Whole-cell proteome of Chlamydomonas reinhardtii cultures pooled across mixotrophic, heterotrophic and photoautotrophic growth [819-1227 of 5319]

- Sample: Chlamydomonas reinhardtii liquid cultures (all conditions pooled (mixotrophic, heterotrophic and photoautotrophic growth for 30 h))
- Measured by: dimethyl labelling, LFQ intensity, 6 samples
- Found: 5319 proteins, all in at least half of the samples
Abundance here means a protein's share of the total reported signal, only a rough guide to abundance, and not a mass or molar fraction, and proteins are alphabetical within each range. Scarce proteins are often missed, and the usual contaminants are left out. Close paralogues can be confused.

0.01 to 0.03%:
symbol	protein
ALB3.2	Inner membrane ALBINO3-like protein 2, chloroplastic
CHLREDRAFT_190403	Mitochondrial cardiolipin hydrolase
CHLRE_01g004350v5	BRO1 domain-containing protein
CHLRE_01g004450v5	Uncharacterized protein
CHLRE_01g011500v5	MPN domain-containing protein
CHLRE_01g012150v5	peptidylprolyl isomerase
CHLRE_01g016300v5	EF-hand domain-containing protein
CHLRE_01g016528v5	Probable bifunctional methylthioribulose-1-phosphate dehydratase/enolase-phosphatase E1
CHLRE_01g024350v5	Transmembrane 9 superfamily member
CHLRE_01g025250v5	riboflavin kinase
CHLRE_01g025400v5	Uncharacterized protein
CHLRE_01g028250v5	Serine aminopeptidase S33 domain-containing protein
CHLRE_01g028550v5	OTU domain-containing protein
CHLRE_01g029650v5	Vacuolar protein sorting-associated protein 35
CHLRE_01g030850v5	Proteasome subunit alpha type
CHLRE_01g032600v5	Uncharacterized protein
CHLRE_01g032700v5	Uncharacterized protein
CHLRE_01g035350v5	enoyl-[acyl-carrier-protein] reductase
CHLRE_01g037850v5	Lipoyl-binding domain-containing protein
CHLRE_01g042550v5	ER membrane protein complex subunit 1
CHLRE_01g047550v5	Uncharacterized protein
CHLRE_01g050550v5	Iron-binding zinc finger CDGSH type domain-containing protein
CHLRE_01g051500v5	Uncharacterized protein
CHLRE_01g052100v5	Large ribosomal subunit protein uL18c
CHLRE_01g054150v5	Thioredoxin reductase
CHLRE_01g054800v5	Paladin
CHLRE_01g055420v5	Serine/threonine-protein phosphatase 2A 55 kDa regulatory subunit B
CHLRE_02g073200v5	Threonine dehydratase
CHLRE_02g073650v5	Pre-mRNA-processing factor 19
CHLRE_02g077350v5	Histidinol dehydrogenase, chloroplastic
CHLRE_02g078100v5	Eukaryotic translation initiation factor 5B
CHLRE_02g079600v5	phenylalanine--tRNA ligase
CHLRE_02g079700v5	aspartate carbamoyltransferase
CHLRE_02g080700v5	Uncharacterized protein
CHLRE_02g080900v5	glutaredoxin-dependent peroxiredoxin
CHLRE_02g084000v5	Uncharacterized protein
CHLRE_02g085900v5	Inositol-1-monophosphatase
CHLRE_02g087600v5	Uncharacterized protein
CHLRE_02g087950v5	methionine--tRNA ligase
CHLRE_02g088850v5	6,7-dimethyl-8-ribityllumazine synthase
CHLRE_02g091550v5	Uncharacterized protein
CHLRE_02g091700v5	RIB72 protein
CHLRE_02g092400v5	NTF2 domain-containing protein
CHLRE_02g093450v5	fructose-bisphosphate aldolase
CHLRE_02g094100v5	Thioredoxin domain-containing protein
CHLRE_02g094250v5	Mitochondrial carrier protein
CHLRE_02g095137v5	pyruvate dehydrogenase (NADP(+))
CHLRE_02g095146v5	Uncharacterized protein
CHLRE_02g097550v5	Transcriptional regulatory protein
CHLRE_02g099150v5	Uncharacterized protein
CHLRE_02g108900v5	EF-hand domain-containing protein
CHLRE_02g110350v5	C2 domain-containing protein
CHLRE_02g111450v5	Uncharacterized protein
CHLRE_02g118850v5	Uncharacterized protein
CHLRE_02g118900v5	Metal-dependent protein hydrolase
CHLRE_02g142146v5	NmrA-like domain-containing protein
CHLRE_02g142352v5	Aminoacyl-transfer RNA synthetases class-II family profile domain-containing protein
CHLRE_02g147302v5	Aminotransferase class I/classII large domain-containing protein
CHLRE_03g144967v5	AAA+ ATPase domain-containing protein
CHLRE_03g145547v5	NADH-cytochrome b5 reductase
CHLRE_03g145647v5	Uncharacterized protein
CHLRE_03g145727v5	tyrosine--tRNA ligase
CHLRE_03g145747v5	Chorismate synthase
CHLRE_03g145967v5	tRNA-binding domain-containing protein
CHLRE_03g146487v5	Uncharacterized protein
CHLRE_03g149250v5	Isocitrate lyase
CHLRE_03g150300v5	EF-hand domain-containing protein
CHLRE_03g154950v5	Uncharacterized protein
CHLRE_03g156050v5	Ribosome-recycling factor, chloroplastic
CHLRE_03g156950v5	Mitochondrial ubiquinol-cytochrome c oxidoreductase subunit 8
CHLRE_03g158800v5	S-formylglutathione hydrolase
CHLRE_03g162800v5	Membrane protein
CHLRE_03g164050v5	Kinesin motor domain-containing protein
CHLRE_03g169850v5	cysteine--tRNA ligase
CHLRE_03g172500v5	Ubiquinol oxidase
CHLRE_03g176100v5	Uncharacterized protein
CHLRE_03g177350v5	Uncharacterized protein
CHLRE_03g179860v5	SAM-dependent MTase RsmB/NOP-type domain-containing protein
CHLRE_03g181500v5	4-alpha-glucanotransferase
CHLRE_03g184700v5	Peptidase C14 caspase domain-containing protein
CHLRE_03g185500v5	Inositol hexakisphosphate and diphosphoinositol-pentakisphosphate kinase
CHLRE_03g186000v5	MEKHLA domain-containing protein
CHLRE_03g196900v5	Uncharacterized protein
CHLRE_03g199759v5	Uncharacterized protein
CHLRE_03g206750v5	Uncharacterized protein
CHLRE_03g207700v5	Uncharacterized protein
CHLRE_03g207713v5	isoamylase
CHLRE_03g208000v5	Single-stranded DNA binding protein Ssb-like OB fold domain-containing protein
CHLRE_04g215850v5	Importin subunit alpha
CHLRE_04g218150v5	protein-serine/threonine phosphatase
CHLRE_04g219950v5	RRM domain-containing protein
CHLRE_04g220350v5	V-type proton ATPase subunit a
CHLRE_04g222800v5	LciD
CHLRE_05g230850v5	Uncharacterized protein
CHLRE_05g232200v5	NADH:ubiquinone reductase (non-electrogenic)
CHLRE_05g232500v5	PAS domain-containing protein
CHLRE_05g232750v5	non-specific serine/threonine protein kinase
CHLRE_05g233950v5	Cyanobacterial aminoacyl-tRNA synthetase CAAD domain-containing protein
CHLRE_05g241850v5	ATP citrate synthase
CHLRE_05g242858v5	Uncharacterized protein
CHLRE_05g243050v5	Thioredoxin domain-containing protein
CHLRE_05g245550v5	1-phosphatidylinositol 4-kinase
CHLRE_05g246800v5	GUN4-like domain-containing protein
CHLRE_05g247450v5	Rhodanese domain-containing protein
CHLRE_06g251400v5	Uncharacterized protein
CHLRE_06g255100v5	Uncharacterized protein
CHLRE_06g255400v5	Uncharacterized protein
CHLRE_06g257150v5	Uncharacterized protein
CHLRE_06g258850v5	Stage V sporulation protein S
CHLRE_06g261800v5	Uncharacterized protein
CHLRE_06g262100v5	glutathione-disulfide reductase
CHLRE_06g264300v5	30S ribosomal protein S15
CHLRE_06g264350v5	Uncharacterized protein
CHLRE_06g268750v5	Malic enzyme
CHLRE_06g268800v5	Uncharacterized protein
CHLRE_06g269450v5	Eukaryotic translation initiation factor 3 subunit G
CHLRE_06g269650v5	CBM20 domain-containing protein
CHLRE_06g271700v5	Peptidase M20 dimerisation domain-containing protein
CHLRE_06g273000v5	Uncharacterized protein
CHLRE_06g273750v5	ABC transporter domain-containing protein
CHLRE_06g278195v5	Uncharacterized protein
CHLRE_06g278211v5	Uncharacterized protein
CHLRE_06g278225v5	Uncharacterized protein
CHLRE_06g278256v5	Uncharacterized protein
CHLRE_06g279400v5	Carboxypeptidase
CHLRE_06g280050v5	Uncharacterized protein
CHLRE_06g281600v5	Uncharacterized protein
CHLRE_06g293150v5	Phosphoglycerate mutase
CHLRE_06g294450v5	NADP-dependent oxidoreductase domain-containing protein
CHLRE_06g294750v5	Uncharacterized protein
CHLRE_06g295400v5	Mitochondrial carrier protein
CHLRE_06g302700v5	Uncharacterized protein
CHLRE_06g306601v5	anthranilate synthase
CHLRE_06g306850v5	RNA helicase
CHLRE_06g308850v5	Uncharacterized protein
CHLRE_06g308950v5	Reticulon-like protein
CHLRE_07g313700v5	glutamate--tRNA ligase
CHLRE_07g319100v5	Prostaglandin E synthase 2
CHLRE_07g325734v5	Nucleoside diphosphate kinase
CHLRE_07g326050v5	Kinesin motor domain-containing protein
CHLRE_07g326950v5	tRNA-binding domain-containing protein
CHLRE_07g327350v5	Calcium/calmodulin-dependent protein kinase II association-domain domain-containing protein
CHLRE_07g328200v5	PsbP C-terminal domain-containing protein
CHLRE_07g331500v5	ATP-dependent Clp protease proteolytic subunit
CHLRE_07g332300v5	Uncharacterized protein
CHLRE_07g332450v5	Thiamine pyrimidine synthase
CHLRE_07g334100v5	SEC7 domain-containing protein
CHLRE_07g336200v5	ubiquitinyl hydrolase 1
CHLRE_07g339050v5	Uncharacterized protein
CHLRE_07g339700v5	Uncharacterized protein
CHLRE_07g345400v5	Cilia- and flagella-associated protein 70
CHLRE_07g347150v5	Uncharacterized protein
CHLRE_07g352650v5	RRM domain-containing protein
CHLRE_07g352800v5	tRNA ligase phosphodiesterase domain-containing protein
CHLRE_07g356400v5	GMP phosphodiesterase delta subunit domain-containing protein
CHLRE_08g362650v5	Uncharacterized protein
CHLRE_08g362900v5	PsbP C-terminal domain-containing protein
CHLRE_08g365400v5	50S ribosomal protein L31
CHLRE_08g365632v5	PPM-type phosphatase domain-containing protein
CHLRE_08g366400v5	Ubiquitin receptor RAD23
CHLRE_08g368450v5	Ribophorin II
CHLRE_08g370450v5	GrpE protein homolog
CHLRE_08g370650v5	Glucosamine/galactosamine-6-phosphate isomerase domain-containing protein
CHLRE_08g371450v5	Coatomer subunit zeta
CHLRE_08g372800v5	Splicing factor 3B subunit 3
CHLRE_08g378150v5	Glucose-6-phosphate 1-dehydrogenase
CHLRE_08g380201v5	Uncharacterized protein
CHLRE_08g382800v5	Uncharacterized protein
CHLRE_09g386200v5	RNA-editing substrate-binding complex 6 protein domain-containing protein
CHLRE_09g386700v5	Kinesin-like protein
CHLRE_09g388850v5	Calcium-transporting ATPase
CHLRE_09g389430v5	phenylalanine--tRNA ligase
CHLRE_09g392692v5	Uncharacterized protein
CHLRE_09g393136v5	ENTH domain-containing protein
CHLRE_09g394065v5	SAP domain-containing protein
CHLRE_09g394102v5	Guanylate kinase 1
CHLRE_09g394350v5	Uncharacterized protein
CHLRE_09g394450v5	RanBD1 domain-containing protein
CHLRE_09g394547v5	CBM20 domain-containing protein
CHLRE_09g394550v5	ribose-phosphate diphosphokinase
CHLRE_09g394850v5	LrgB-like protein
CHLRE_09g397549v5	GBF-interacting protein 1 N-terminal domain-containing protein
CHLRE_09g400050v5	Uncharacterized protein
CHLRE_09g401515v5	FAD-binding FR-type domain-containing protein
CHLRE_09g402450v5	26S proteasome regulatory subunit 6B homolog
CHLRE_09g402500v5	V-type proton ATPase subunit a
CHLRE_09g407016v5	CobW/HypB/UreG nucleotide-binding domain-containing protein
CHLRE_09g408200v5	Uncharacterized protein
CHLRE_09g409500v5	DNA/RNA-binding protein Alba-like domain-containing protein
CHLRE_09g410250v5	Uncharacterized protein
CHLRE_09g410650v5	ATP phosphoribosyltransferase
CHLRE_09g411200v5	Uncharacterized protein
CHLRE_09g414050v5	RuvB-like helicase
CHLRE_09g414200v5	Uncharacterized protein
CHLRE_09g416850v5	Rhodanese domain-containing protein
CHLRE_10g418100v5	Proteasome subunit alpha type
CHLRE_10g419950v5	SAM domain-containing protein
CHLRE_10g421700v5	Glycerol-3-phosphate dehydrogenase [NAD(+)]
CHLRE_10g423500v5	heme oxygenase (biliverdin-producing)
CHLRE_10g423650v5	Large ribosomal subunit protein uL11c
CHLRE_10g427250v5	Profilin
CHLRE_10g428200v5	Uncharacterized protein
CHLRE_10g428650v5	Uncharacterized protein
CHLRE_10g428750v5	S1 motif domain-containing protein
CHLRE_10g433000v5	glycine--tRNA ligase
CHLRE_10g434200v5	Uncharacterized protein
CHLRE_10g435300v5	Probable M18 family aminopeptidase 2
CHLRE_10g436500v5	Survival protein SurE-like phosphatase/nucleotidase domain-containing protein
CHLRE_10g440450v5	Photosystem II reaction center Psb28 protein
CHLRE_10g442700v5	RuvB-like helicase
CHLRE_10g444800v5	Uncharacterized protein
CHLRE_10g447100v5	Mitochondrial glycoprotein
CHLRE_10g449550v5	Glutaredoxin-dependent peroxiredoxin
CHLRE_10g450400v5	NADH:ubiquinone oxidoreductase 24 kD subunit
CHLRE_10g450500v5	CBM20 domain-containing protein
CHLRE_10g455300v5	Small nuclear ribonucleoprotein Sm D3
CHLRE_10g456100v5	NAD(P)H dehydrogenase (quinone)
CHLRE_10g456750v5	GST N-terminal domain-containing protein
CHLRE_10g457700v5	Protein kinase domain-containing protein
CHLRE_10g458500v5	aspartate kinase
CHLRE_10g458550v5	CR084 protein
CHLRE_10g462250v5	RRM domain-containing protein
CHLRE_10g465550v5	Clp R domain-containing protein
CHLRE_11g467531v5	Flagellar associated protein
CHLRE_11g467767v5	NADH dehydrogenase [ubiquinone] 1 alpha subcomplex subunit 12
CHLRE_11g467778v5	uracil phosphoribosyltransferase
CHLRE_11g468356v5	NUA/TPR/MLP1-2-like domain-containing protein
CHLRE_11g468750v5	DUF1499 domain-containing protein
CHLRE_11g468950v5	Complex III subunit 9
CHLRE_11g477625v5	magnesium chelatase
CHLRE_11g479050v5	peptidylprolyl isomerase
CHLRE_11g479250v5	Uncharacterized protein
CHLRE_11g481000v5	Protein kinase domain-containing protein
CHLRE_12g483650v5	Protein kinase domain-containing protein
CHLRE_12g484150v5	Uncharacterized protein
CHLRE_12g486550v5	Flagellar associated protein
CHLRE_12g489700v5	ornithine carbamoyltransferase
CHLRE_12g489750v5	Cilia- and flagella-associated protein 52
CHLRE_12g492300v5	NADH:ubiquinone oxidoreductase subunit 10
CHLRE_12g492950v5	Ribonucleoside-diphosphate reductase
CHLRE_12g494100v5	Uncharacterized protein
CHLRE_12g498500v5	PDZ domain-containing protein
CHLRE_12g498950v5	C2 domain-containing protein
CHLRE_12g499350v5	Uncharacterized protein
CHLRE_12g502200v5	Translation initiation factor eIF2B subunit epsilon
CHLRE_12g503300v5	phosphoribosylaminoimidazole carboxylase
CHLRE_12g503550v5	2-C-methyl-D-erythritol 2,4-cyclodiphosphate synthase
CHLRE_12g504200v5	Uncharacterized protein
CHLRE_12g508000v5	Protein TIC 40, chloroplastic
CHLRE_12g508050v5	ARID domain-containing protein
CHLRE_12g508250v5	USP domain-containing protein
CHLRE_12g508500v5	Peptidase M20 dimerisation domain-containing protein
CHLRE_12g508900v5	Mitogen-activated protein kinase
CHLRE_12g513950v5	Uncharacterized protein
CHLRE_12g515850v5	DNA sliding clamp PCNA
CHLRE_12g517900v5	Protein translocase subunit SecA
CHLRE_12g519300v5	Uncharacterized protein
CHLRE_12g520600v5	Uncharacterized protein
CHLRE_12g522300v5	EF-hand domain-containing protein
CHLRE_12g528700v5	Uncharacterized protein
CHLRE_12g531550v5	Eukaryotic translation initiation factor 2 subunit beta
CHLRE_12g532100v5	Uncharacterized protein
CHLRE_12g534450v5	Uncharacterized protein
CHLRE_12g534700v5	peptidylprolyl isomerase
CHLRE_12g537450v5	Uncharacterized protein
CHLRE_12g538100v5	Uncharacterized protein
CHLRE_12g539100v5	RNA helicase
CHLRE_12g540500v5	Peroxisomal biogenesis factor 11
CHLRE_12g541800v5	Prolyl endopeptidase
CHLRE_12g542350v5	UspA domain-containing protein
CHLRE_12g544450v5	Flagellar associated protein
CHLRE_12g547250v5	Uncharacterized protein
CHLRE_12g549350v5	Uncharacterized protein
CHLRE_12g549750v5	non-specific serine/threonine protein kinase
CHLRE_12g550400v5	Uncharacterized protein
CHLRE_12g553100v5	Enhancer of mRNA-decapping protein 4 C-terminal domain-containing protein
CHLRE_12g555450v5	Inositol polyphosphate multikinase
CHLRE_12g558600v5	Uncharacterized protein
CHLRE_12g559450v5	C2 domain-containing protein
CHLRE_12g560300v5	RRM domain-containing protein
CHLRE_12g560900v5	Amine oxidase domain-containing protein
CHLRE_12g561000v5	PPIase cyclophilin-type domain-containing protein
CHLRE_13g562550v5	NADPH:adrenodoxin oxidoreductase, mitochondrial
CHLRE_13g567800v5	Serine/threonine protein phosphatase 2A regulatory subunit
CHLRE_13g568800v5	Mitochondrial NADH:ubiquinone oxidoreductase 18 kDa subunit
CHLRE_13g571700v5	Calcium-dependent protein kinase
CHLRE_13g573400v5	Uncharacterized protein
CHLRE_13g577450v5	glycerol-3-phosphate dehydrogenase
CHLRE_13g581450v5	26S proteasome regulatory subunit RPN7
CHLRE_13g582800v5	ATP-grasp domain-containing protein
CHLRE_13g592450v5	Coatomer subunit epsilon
CHLRE_13g602350v5	indole-3-glycerol-phosphate synthase
CHLRE_13g603000v5	PDEase domain-containing protein
CHLRE_13g603225v5	AAA+ ATPase domain-containing protein
CHLRE_13g603500v5	Uncharacterized protein
CHLRE_13g605650v5	Aldehyde dehydrogenase domain-containing protein
CHLRE_13g607300v5	Mitogen-activated protein kinase
CHLRE_14g608800v5	Chlorophyll b reductase
CHLRE_14g610950v5	Proteasome subunit beta
CHLRE_14g616600v5	G domain-containing protein
CHLRE_14g617826v5	Mitochondrial NADH:ubiquinone oxidoreductase 23 kDa subunit
CHLRE_14g619100v5	ATP-dependent Clp protease proteolytic subunit
CHLRE_14g619166v5	non-specific serine/threonine protein kinase
CHLRE_14g619550v5	Proteasome subunit alpha type-3
CHLRE_14g621751v5	UTP-monosaccharide-1-phosphate uridylyltransferase
CHLRE_14g624201v5	Thioredoxin domain-containing protein
CHLRE_14g630859v5	3-hydroxyisobutyrate dehydrogenase
CHLRE_14g632950v5	CCR4-NOT transcription complex subunit 1
CHLRE_15g635067v5	PBP domain-containing protein
CHLRE_15g635650v5	SAP domain-containing protein
CHLRE_15g638400v5	UspA domain-containing protein
CHLRE_15g643550v5	pyridoxal 5'-phosphate synthase (glutamine hydrolyzing)
CHLRE_16g653350v5	UDP-3-O-acyl-N-acetylglucosamine deacetylase
CHLRE_16g657350v5	Uncharacterized protein
CHLRE_16g657550v5	Uncharacterized protein
CHLRE_16g657650v5	Uncharacterized protein
CHLRE_16g658200v5	Uncharacterized protein
CHLRE_16g658650v5	Myosin heavy chain
CHLRE_16g663500v5	26S proteasome non-ATPase regulatory subunit 4 homolog
CHLRE_16g665250v5	Thylakoid membrane protein
CHLRE_16g665364v5	Gliding motility related CaM kinase
CHLRE_16g666050v5	Saccharopine dehydrogenase NADP binding domain-containing protein
CHLRE_16g669550v5	cysteine-S-conjugate beta-lyase
CHLRE_16g670261v5	Vacuolar protein 14 C-terminal Fig4-binding domain-containing protein
CHLRE_16g670300v5	Suppressor of forked domain-containing protein
CHLRE_16g671950v5	GIY-YIG domain-containing protein
CHLRE_16g673729v5	Uncharacterized protein
CHLRE_16g675958v5	Transmembrane 9 superfamily member
CHLRE_16g676650v5	AP-1 complex subunit gamma
CHLRE_16g677450v5	glucose-6-phosphate 1-epimerase
CHLRE_16g677500v5	Adenylyl-sulfate kinase
CHLRE_16g680700v5	Uncharacterized protein
CHLRE_16g682100v5	Ketoreductase domain-containing protein
CHLRE_16g682725v5	Uncharacterized protein
CHLRE_16g685400v5	Uncharacterized protein
CHLRE_16g685901v5	Importin N-terminal domain-containing protein
CHLRE_16g687300v5	Uncharacterized protein
CHLRE_16g688050v5	Uncharacterized protein
CHLRE_16g688550v5	Uncharacterized protein
CHLRE_16g688850v5	Major facilitator superfamily (MFS) profile domain-containing protein
CHLRE_16g689647v5	Argonaute-like protein
CHLRE_16g689871v5	isoleucine--tRNA ligase
CHLRE_16g690500v5	H/ACA ribonucleoprotein complex subunit 2
CHLRE_16g691450v5	Uncharacterized protein
CHLRE_16g692901v5	CobW C-terminal domain-containing protein
CHLRE_16g694400v5	Mce/MlaD domain-containing protein
CHLRE_16g694850v5	Arginine biosynthesis bifunctional protein ArgJ, chloroplastic
CHLRE_17g697650v5	Prolyl endopeptidase
CHLRE_17g701700v5	Uncharacterized protein
CHLRE_17g706600v5	Uncharacterized protein
CHLRE_17g707900v5	Uncharacterized protein
CHLRE_17g708300v5	PCI domain-containing protein
CHLRE_17g708800v5	Glutathione synthetase
CHLRE_17g710150v5	AAA+ ATPase domain-containing protein
CHLRE_17g715250v5	Biotin carboxyl carrier protein of acetyl-CoA carboxylase
CHLRE_17g715350v5	Arf-GAP domain-containing protein
CHLRE_17g715500v5	Thioredoxin domain-containing protein
CHLRE_17g720450v5	Uncharacterized protein
CHLRE_17g724200v5	Lupus La protein
CHLRE_17g727950v5	26S proteasome non-ATPase regulatory subunit 1 homolog
CHLRE_17g728800v5	Isopropylmalate dehydrogenase-like domain-containing protein
CHLRE_17g729150v5	RRM domain-containing protein
CHLRE_17g732300v5	Galactokinase
CHLRE_17g734300v5	AIG1-type G domain-containing protein
CHLRE_17g734400v5	Cullin family profile domain-containing protein
CHLRE_17g734516v5	Uncharacterized protein
CHLRE_17g736650v5	Aminopeptidase N
CHLRE_17g741200v5	Microtubule-associated protein EB1
CHLRE_17g742300v5	glutathione transferase
CHLRE_17g742450v5	glutathione transferase
CHLRE_17g743897v5	thioredoxin-dependent peroxiredoxin
CHLRE_17g745697v5	Protein ENHANCED DISEASE RESISTANCE 2 C-terminal domain-containing protein
CHLRE_17g747247v5	AAA+ ATPase domain-containing protein
CHLRE_24g755197v5	Uncharacterized protein
CHLRE_24g755747v5	Uncharacterized protein
CHLRE_26g756797v5	Proteasome subunit beta
clpP	ATP-dependent Clp protease proteolytic subunit
Cre01.g018800.t1.2	
Cre01.g051900.t1.2	
Cre01.g065822.t1.1	
Cre05.g247600.t1.2	
Cre06.g251500.t1.2	
Cre06.g252550.t1.1	
Cre06.g252650.t1.2	
Cre06.g253350.t1.2	
Cre06.g278163.t1.1	
Cre07.g330200.t1.2	
Cre07.g357200.t1.2	
Cre09.g389089.t1.2	
Cre09.g415700.t1.2	
Cre09.g415850.t1.2	
Cre12.g507650.t2.1	
Cre16.g680230.t1.1	
DHC10	Dynein-1-beta heavy chain, flagellar inner arm I1 complex
ERY2	Large ribosomal subunit protein uL22c
FLA10	Kinesin-like protein FLA10
GPX5	Glutathione peroxidase-like peroxiredoxin GPX5
LHCSR1	Light-harvesting complex stress-related protein 1, chloroplastic
ORF2971	Uncharacterized 341.7 kDa protein in psbD-psbC intergenic region
petD	Cytochrome b6-f complex subunit 4
PETF	Ferredoxin, chloroplastic
RBCS2	Ribulose bisphosphate carboxylase small subunit, chloroplastic 2
RPL44	Large ribosomal subunit protein eL42
rpoB1	DNA-directed RNA polymerase subunit beta N-terminal section
rps18	Small ribosomal subunit protein bS18c
rps19	Small ribosomal subunit protein uS19c
SSNA1	Microtubule nucleation factor SSNA1
TOC34	Translocase of chloroplast 34 homolog, chloroplastic
ycf4	Photosystem I assembly protein Ycf4